# rplR (Large ribosomal subunit protein uL18) in Enterococcus faecalis [Q839E8]

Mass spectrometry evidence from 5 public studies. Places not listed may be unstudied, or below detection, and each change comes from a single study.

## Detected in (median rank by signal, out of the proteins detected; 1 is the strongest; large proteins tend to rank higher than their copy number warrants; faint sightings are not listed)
• biofilm (Proteus mirabilis with Enterococcus faecalis)	rank 55 of 5000 (1 study)
• biofilm (Proteus mirabilis with Escherichia coli with Enterococcus faecalis)	rank 60 of 5700 (1 study)
• cultured cells	rank 100 of 1700 (3 studies, 60 to 320)

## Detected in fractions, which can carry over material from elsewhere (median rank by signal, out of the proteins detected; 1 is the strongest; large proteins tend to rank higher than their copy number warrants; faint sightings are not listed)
• cultured cells, soluble fraction	rank 47 of 1500 (1 study)